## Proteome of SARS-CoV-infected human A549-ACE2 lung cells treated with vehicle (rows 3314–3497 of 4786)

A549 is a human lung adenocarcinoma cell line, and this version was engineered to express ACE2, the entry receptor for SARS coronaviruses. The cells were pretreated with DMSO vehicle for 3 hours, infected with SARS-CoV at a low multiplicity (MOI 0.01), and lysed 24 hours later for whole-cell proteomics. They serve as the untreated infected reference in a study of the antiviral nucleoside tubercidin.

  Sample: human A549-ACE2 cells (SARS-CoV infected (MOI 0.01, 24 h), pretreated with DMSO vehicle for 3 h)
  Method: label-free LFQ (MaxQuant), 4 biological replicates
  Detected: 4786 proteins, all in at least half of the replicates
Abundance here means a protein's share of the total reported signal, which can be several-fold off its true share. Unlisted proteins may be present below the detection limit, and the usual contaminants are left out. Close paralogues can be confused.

| gene | accession | protein | share (ppm) | seen in |
| --- | --- | --- | --- | --- |
| UBE2Q1 | Q7Z7E8 | Ubiquitin-conjugating enzyme E2 Q1 | 14 | 4/4 |
| HIBCH | Q6NVY1 | 3-hydroxyisobutyryl-CoA hydrolase, mitochondrial | 14 | 4/4 |
| TRAFD1 | O14545 | TRAF-type zinc finger domain-containing protein 1 | 14 | 4/4 |
| TSEN15 | Q8WW01 | tRNA-splicing endonuclease subunit Sen15 | 14 | 4/4 |
| COG5 | Q9UP83 | Conserved oligomeric Golgi complex subunit 5 | 14 | 4/4 |
| VAMP7 | P51809 | Vesicle-associated membrane protein 7 | 14 | 4/4 |
| BRAT1 | Q6PJG6 | Integrator complex assembly factor BRAT1 | 14 | 4/4 |
| TOR4A | Q9NXH8 | Torsin-4A | 14 | 4/4 |
| OSTM1 | Q86WC4 | Osteopetrosis-associated transmembrane protein 1 | 14 | 4/4 |
| ATG3 | Q9NT62 | Ubiquitin-like-conjugating enzyme ATG3 | 14 | 4/4 |
| KCMF1 | Q9P0J7 | E3 ubiquitin-protein ligase KCMF1 | 14 | 4/4 |
| FHOD1 | Q9Y613 | FH1/FH2 domain-containing protein 1 | 14 | 4/4 |
| GTF2B | Q00403 | Transcription initiation factor IIB | 14 | 4/4 |
| FAM210A | Q96ND0 | Protein FAM210A | 14 | 4/4 |
| FASTKD5 | Q7L8L6 | FAST kinase domain-containing protein 5, mitochondrial | 14 | 4/4 |
| ATP2C1 | P98194 | Calcium-transporting ATPase type 2C member 1 | 14 | 4/4 |
| TGFBR2 | P37173 | TGF-beta receptor type-2 | 14 | 4/4 |
| ZC3HC1 | Q86WB0 | Zinc finger C3HC-type protein 1 | 14 | 4/4 |
| DNASE2 | O00115 | Deoxyribonuclease-2-alpha | 14 | 4/4 |
| PPIC | P45877 | Peptidyl-prolyl cis-trans isomerase C | 14 | 4/4 |
| SNX4 | O95219 | Sorting nexin-4 | 14 | 4/4 |
| WDR82 | Q6UXN9 | WD repeat-containing protein 82 | 14 | 4/4 |
| PIH1D1 | Q9NWS0 | PIH1 domain-containing protein 1 | 14 | 4/4 |
| TIMM23/TIMM23B | O14925 | Mitochondrial import inner membrane translocase subunit Tim23 | 14 | 4/4 |
| GNPAT | O15228 | Dihydroxyacetone phosphate acyltransferase | 14 | 4/4 |
| NOP10 | Q9NPE3 | H/ACA ribonucleoprotein complex subunit 3 | 14 | 3/4 |
| INTS14 | Q96SY0 | Integrator complex subunit 14 | 14 | 4/4 |
| ATP6AP1 | Q15904 | V-type proton ATPase subunit S1 | 14 | 4/4 |
| MTCH1 | Q9NZJ7 | Mitochondrial carrier homolog 1 | 14 | 4/4 |
| LIMCH1 | Q9UPQ0 | LIM and calponin homology domains-containing protein 1 | 14 | 4/4 |
| CPNE2 | Q96FN4 | Copine-2 | 14 | 4/4 |
| SOAT1 | P35610 | Sterol O-acyltransferase 1 | 14 | 4/4 |
| RNF126 | Q9BV68 | E3 ubiquitin-protein ligase RNF126 | 14 | 4/4 |
| GLB1 | P16278 | Beta-galactosidase | 14 | 4/4 |
| MRPL55 | Q7Z7F7 | Large ribosomal subunit protein mL55 | 14 | 4/4 |
| HMGN4 | O00479 | High mobility group nucleosome-binding domain-containing protein 4 | 14 | 2/4 |
| NCBP2 | P52298 | Nuclear cap-binding protein subunit 2 | 14 | 4/4 |
| MOB4 | Q9Y3A3 | MOB-like protein phocein | 14 | 4/4 |
| RIOK3 | O14730 | Serine/threonine-protein kinase RIO3 | 14 | 4/4 |
| HRAS | P01112 | GTPase HRas | 14 | 4/4 |
| ORMDL1/ORMDL2 | Q9P0S3 | ORM1-like protein 1 | 14 | 4/4 |
| SLC33A1 | O00400 | Acetyl-coenzyme A transporter 1 | 14 | 4/4 |
| REPIN1 | Q9BWE0 | DNA-binding protein REPIN1 | 14 | 4/4 |
| IQGAP2 | Q13576 | Ras GTPase-activating-like protein IQGAP2 | 14 | 4/4 |
| NOP53 | Q9NZM5 | Ribosome biogenesis protein NOP53 | 14 | 4/4 |
| PLCG1 | P19174 | 1-phosphatidylinositol 4,5-bisphosphate phosphodiesterase gamma-1 | 14 | 4/4 |
| COX20 | Q5RI15 | Cytochrome c oxidase assembly protein COX20, mitochondrial | 14 | 4/4 |
| POF1B | Q8WVV4 | Protein POF1B | 14 | 4/4 |
| MRM1 | Q6IN84 | rRNA methyltransferase 1, mitochondrial | 14 | 4/4 |
| CIAO2A | Q9H5X1 | Cytosolic iron-sulfur assembly component 2A | 14 | 4/4 |
| SAMHD1 | Q9Y3Z3 | Deoxynucleoside triphosphate triphosphohydrolase SAMHD1 | 14 | 4/4 |
| TCIRG1 | Q13488 | V-type proton ATPase 116 kDa subunit a 3 | 14 | 4/4 |
| LPCAT2 | Q7L5N7 | Lysophosphatidylcholine acyltransferase 2 | 14 | 3/4 |
| IBA57 | Q5T440 | Iron-sulfur cluster assembly factor IBA57, mitochondrial | 14 | 4/4 |
| EIF4A2 | Q14240 | Eukaryotic initiation factor 4A-II | 14 | 3/4 |
| AAR2 | Q9Y312 | Protein AAR2 homolog | 14 | 4/4 |
| POLE4 | Q9NR33 | DNA polymerase epsilon subunit 4 | 14 | 3/4 |
| RTF1 | Q92541 | RNA polymerase-associated protein RTF1 homolog | 14 | 4/4 |
| CHURC1 | Q8WUH1 | Protein Churchill | 14 | 4/4 |
| SMG9 | Q9H0W8 | Nonsense-mediated mRNA decay factor SMG9 | 14 | 4/4 |
| SUPT4H1 | P63272 | Transcription elongation factor SPT4 | 14 | 3/4 |
| WFS1 | O76024 | Wolframin | 14 | 4/4 |
| STK39 | Q9UEW8 | STE20/SPS1-related proline-alanine-rich protein kinase | 14 | 4/4 |
| PPP2R1B | P30154 | Serine/threonine-protein phosphatase 2A 65 kDa regulatory subunit A beta isoform | 14 | 4/4 |
| BPTF | Q12830 | Nucleosome-remodeling factor subunit BPTF | 14 | 4/4 |
| COMMD7 | Q86VX2 | COMM domain-containing protein 7 | 14 | 4/4 |
| UBE2G1 | P62253 | Ubiquitin-conjugating enzyme E2 G1 | 14 | 4/4 |
| COA4 | Q9NYJ1 | Cytochrome c oxidase assembly factor 4 homolog, mitochondrial | 14 | 4/4 |
| UNC119B | A6NIH7 | Protein unc-119 homolog B | 14 | 4/4 |
| TIMM10B | Q9Y5J6 | Mitochondrial import inner membrane translocase subunit Tim10 B | 14 | 4/4 |
| VPS16 | Q9H269 | Vacuolar protein sorting-associated protein 16 homolog | 14 | 4/4 |
| TPP1 | O14773 | Tripeptidyl-peptidase 1 | 14 | 4/4 |
| DDX51 | Q8N8A6 | ATP-dependent RNA helicase DDX51 | 14 | 4/4 |
| C12orf57 | Q99622 | Protein C10 | 13 | 4/4 |
| PTP4A1 | Q93096 | Protein tyrosine phosphatase type IVA 1 | 13 | 3/4 |
| POLR2G | P62487 | DNA-directed RNA polymerase II subunit RPB7 | 13 | 4/4 |
| SMARCD2 | Q92925 | SWI/SNF-related matrix-associated actin-dependent regulator of chromatin subfamily D member 2 | 13 | 4/4 |
| TCF25 | Q9BQ70 | Ribosome quality control complex subunit TCF25 | 13 | 4/4 |
| SLC2A3/SLC2A14 | P11169 | Solute carrier family 2, facilitated glucose transporter member 3 | 13 | 4/4 |
| PKN2 | Q16513 | Serine/threonine-protein kinase N2 | 13 | 4/4 |
| MRPS11 | P82912 | Small ribosomal subunit protein uS11m | 13 | 4/4 |
| RPF1 | Q9H9Y2 | Ribosome production factor 1 | 13 | 4/4 |
| UTP25 | Q68CQ4 | U3 small nucleolar RNA-associated protein 25 homolog | 13 | 4/4 |
| MRPL27 | Q9P0M9 | Large ribosomal subunit protein bL27m | 13 | 4/4 |
| TAP1 | Q03518 | Antigen peptide transporter 1 | 13 | 4/4 |
| ZNHIT2 | Q9UHR6 | Zinc finger HIT domain-containing protein 2 | 13 | 4/4 |
| ADGRG1 | Q9Y653 | Adhesion G-protein coupled receptor G1 | 13 | 3/4 |
| SAR1B | Q9Y6B6 | Small COPII coat GTPase SAR1B | 13 | 3/4 |
| CUSTOS | Q96C57 | Protein CUSTOS | 13 | 4/4 |
| RTN4IP1 | Q8WWV3 | NAD(P)H oxidoreductase RTN4IP1, mitochondrial | 13 | 4/4 |
| ACSL4 | O60488 | Long-chain-fatty-acid--CoA ligase 4 | 13 | 4/4 |
| HSD17B8 | Q92506 | (3R)-3-hydroxyacyl-CoA dehydrogenase | 13 | 4/4 |
| CHMP6 | Q96FZ7 | Charged multivesicular body protein 6 | 13 | 4/4 |
| PCCA | P05165 | Propionyl-CoA carboxylase alpha chain, mitochondrial | 13 | 4/4 |
| FRG1 | Q14331 | Protein FRG1 | 13 | 4/4 |
| TERF2 | Q15554 | Telomeric repeat-binding factor 2 | 13 | 4/4 |
| ITPRID2 | P28290 | Protein ITPRID2 | 13 | 4/4 |
| SUN2 | Q9UH99 | SUN domain-containing protein 2 | 13 | 4/4 |
| RDH13 | Q8NBN7 | Retinol dehydrogenase 13 | 13 | 4/4 |
| FANCI | Q9NVI1 | Fanconi anemia group I protein | 13 | 4/4 |
| GGH | Q92820 | Gamma-glutamyl hydrolase | 13 | 4/4 |
| NFKBIB | Q15653 | NF-kappa-B inhibitor beta | 13 | 4/4 |
| BOLA1 | Q9Y3E2 | BolA-like protein 1 | 13 | 4/4 |
| ZC3H7A | Q8IWR0 | Zinc finger CCCH domain-containing protein 7A | 13 | 4/4 |
| IVD | P26440 | Isovaleryl-CoA dehydrogenase, mitochondrial | 13 | 4/4 |
| EXOC5 | O00471 | Exocyst complex component 5 | 13 | 4/4 |
| AAMDC | Q9H7C9 | Mth938 domain-containing protein | 13 | 4/4 |
| SMG1 | Q96Q15 | Serine/threonine-protein kinase SMG1 | 13 | 4/4 |
| SLX9 | Q9NSI2 | Ribosome biogenesis protein SLX9 homolog | 13 | 4/4 |
| SNX15 | Q9NRS6 | Sorting nexin-15 | 13 | 4/4 |
| HLA-C/HLA-B | P10321 | HLA class I histocompatibility antigen, C alpha chain | 13 | 4/4 |
| SERF2 | P84101 | Small EDRK-rich factor 2 | 13 | 3/4 |
| KRI1 | Q8N9T8 | Protein KRI1 homolog | 13 | 4/4 |
| SLC44A1 | Q8WWI5 | Choline transporter-like protein 1 | 13 | 4/4 |
| HEATR5B | Q9P2D3 | HEAT repeat-containing protein 5B | 13 | 4/4 |
| ARFGAP3 | Q9NP61 | ADP-ribosylation factor GTPase-activating protein 3 | 13 | 4/4 |
| GTF2E1 | P29083 | General transcription factor IIE subunit 1 | 13 | 4/4 |
| GSKIP | Q9P0R6 | GSK3B-interacting protein | 13 | 4/4 |
| PIK3R4 | Q99570 | Phosphoinositide 3-kinase regulatory subunit 4 | 13 | 4/4 |
| MZT2A | Q6P582 | Mitotic-spindle organizing protein 2A | 13 | 4/4 |
| RPP38 | P78345 | Ribonuclease P protein subunit p38 | 13 | 4/4 |
| INCENP | Q9NQS7 | Inner centromere protein | 13 | 4/4 |
| TMEM59 | Q9BXS4 | Transmembrane protein 59 | 13 | 4/4 |
| PRP4K | Q13523 | Serine/threonine-protein kinase PRP4 homolog | 13 | 4/4 |
| WDR4 | P57081 | tRNA (guanine-N(7)-)-methyltransferase non-catalytic subunit WDR4 | 13 | 4/4 |
| DNPEP | Q9ULA0 | Aspartyl aminopeptidase | 13 | 4/4 |
| WAC | Q9BTA9 | WW domain-containing adapter protein with coiled-coil | 13 | 4/4 |
| SLC39A14 | Q15043 | Metal cation symporter ZIP14 | 13 | 4/4 |
| LZTFL1 | Q9NQ48 | Leucine zipper transcription factor-like protein 1 | 13 | 4/4 |
| CAV2 | P51636 | Caveolin-2 | 13 | 4/4 |
| TACC3 | Q9Y6A5 | Transforming acidic coiled-coil-containing protein 3 | 13 | 4/4 |
| MMTAG2 | Q9BU76 | Multiple myeloma tumor-associated protein 2 | 13 | 4/4 |
| ERI1 | Q8IV48 | 3'-5' exoribonuclease 1 | 13 | 4/4 |
| EPB41 | P11171 | Protein 4.1 | 13 | 4/4 |
| PPIP5K2 | O43314 | Inositol hexakisphosphate and diphosphoinositol-pentakisphosphate kinase 2 | 13 | 4/4 |
| EXOSC1 | Q9Y3B2 | Exosome complex component CSL4 | 13 | 4/4 |
| PEX5 | P50542 | Peroxisomal targeting signal 1 receptor | 13 | 4/4 |
| NT5C3A | Q9H0P0 | Cytosolic 5'-nucleotidase 3A | 13 | 4/4 |
| CCDC97 | Q96F63 | Coiled-coil domain-containing protein 97 | 13 | 4/4 |
| ZDHHC5 | Q9C0B5 | Palmitoyltransferase ZDHHC5 | 13 | 4/4 |
| APIP | Q96GX9 | Methylthioribulose-1-phosphate dehydratase | 13 | 4/4 |
| NSMCE3 | Q96MG7 | Non-structural maintenance of chromosomes element 3 homolog | 13 | 4/4 |
| SRFBP1 | Q8NEF9 | Serum response factor-binding protein 1 | 13 | 4/4 |
| SMC6 | Q96SB8 | Structural maintenance of chromosomes protein 6 | 13 | 4/4 |
| NOL10 | Q9BSC4 | Nucleolar protein 10 | 13 | 4/4 |
| PDCD2L | Q9BRP1 | Programmed cell death protein 2-like | 13 | 4/4 |
| IVNS1ABP | Q9Y6Y0 | Influenza virus NS1A-binding protein | 13 | 4/4 |
| MAP3K7 | O43318 | Mitogen-activated protein kinase kinase kinase 7 | 13 | 4/4 |
| ATRIP | Q8WXE1 | ATR-interacting protein | 13 | 2/4 |
| AAAS | Q9NRG9 | Aladin | 13 | 4/4 |
| LCLAT1 | Q6UWP7 | Lysocardiolipin acyltransferase 1 | 13 | 3/4 |
| UBXN7 | O94888 | UBX domain-containing protein 7 | 13 | 4/4 |
| POLR3C | Q9BUI4 | DNA-directed RNA polymerase III subunit RPC3 | 13 | 4/4 |
| KIF20A | O95235 | Kinesin-like protein KIF20A | 13 | 4/4 |
| QTRT2 | Q9H974 | Queuine tRNA-ribosyltransferase accessory subunit 2 | 13 | 4/4 |
| MUC5AC | P98088 | Mucin-5AC | 13 | 4/4 |
| WDR62 | O43379 | WD repeat-containing protein 62 | 13 | 4/4 |
| STK4 | Q13043 | Serine/threonine-protein kinase 4 | 13 | 4/4 |
| MAPKAPK2 | P49137 | MAP kinase-activated protein kinase 2 | 13 | 4/4 |
| USP3 | Q9Y6I4 | Ubiquitin carboxyl-terminal hydrolase 3 | 13 | 4/4 |
| EP400 | Q96L91 | E1A-binding protein p400 | 12 | 4/4 |
| ASCC1 | Q8N9N2 | Activating signal cointegrator 1 complex subunit 1 | 12 | 4/4 |
| PDLIM2 | Q96JY6 | PDZ and LIM domain protein 2 | 12 | 4/4 |
| CAAP1 | Q9H8G2 | Caspase activity and apoptosis inhibitor 1 | 12 | 4/4 |
| ACSF3 | Q4G176 | Malonate--CoA ligase ACSF3, mitochondrial | 12 | 4/4 |
| RP2 | O75695 | Protein XRP2 | 12 | 4/4 |
| PLK1 | P53350 | Serine/threonine-protein kinase PLK1 | 12 | 4/4 |
| RNF2 | Q99496 | E3 ubiquitin-protein ligase RING2 | 12 | 4/4 |
| PPP2R5C | Q13362 | Serine/threonine-protein phosphatase 2A 56 kDa regulatory subunit gamma isoform | 12 | 4/4 |
| VPS51 | Q9UID3 | Vacuolar protein sorting-associated protein 51 homolog | 12 | 4/4 |
| TDRD3 | Q9H7E2 | Tudor domain-containing protein 3 | 12 | 4/4 |
| ALDH6A1 | Q02252 | Methylmalonate-semialdehyde/malonate-semialdehyde dehydrogenase [acylating], mitochondrial | 12 | 4/4 |
| MBD2 | Q9UBB5 | Methyl-CpG-binding domain protein 2 | 12 | 4/4 |
| FHIP2A | Q5W0V3 | FHF complex subunit HOOK interacting protein 2A | 12 | 4/4 |
| POLR2D | O15514 | DNA-directed RNA polymerase II subunit RPB4 | 12 | 4/4 |
| LTV1 | Q96GA3 | Protein LTV1 homolog | 12 | 4/4 |
| SPRYD7 | Q5W111 | SPRY domain-containing protein 7 | 12 | 4/4 |
| POP7 | O75817 | Ribonuclease P protein subunit p20 | 12 | 4/4 |
| CUL5 | Q93034 | Cullin-5 | 12 | 4/4 |
| IKBKB | O14920 | Inhibitor of nuclear factor kappa-B kinase subunit beta | 12 | 4/4 |
| ERAP1 | Q9NZ08 | Endoplasmic reticulum aminopeptidase 1 | 12 | 4/4 |
| OCRL | Q01968 | Inositol polyphosphate 5-phosphatase OCRL | 12 | 4/4 |
| ETFDH | Q16134 | Electron transfer flavoprotein-ubiquinone oxidoreductase, mitochondrial | 12 | 4/4 |
| ARPC1A | Q92747 | Actin-related protein 2/3 complex subunit 1A | 12 | 4/4 |